Title: LPI 16:1

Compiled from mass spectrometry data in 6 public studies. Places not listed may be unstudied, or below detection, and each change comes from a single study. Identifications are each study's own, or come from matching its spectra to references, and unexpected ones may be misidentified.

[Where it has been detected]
brain organoids (Homo sapiens) | 1 study
blood plasma (Homo sapiens) | 1 study
blood serum (Homo sapiens) | 1 study
cerebral cortex (Mus musculus) | 1 study
Neuro2A cells (Mus musculus) | 1 study

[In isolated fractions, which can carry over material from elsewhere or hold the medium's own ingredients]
egg, polar extract (Apis mellifera) | 1 study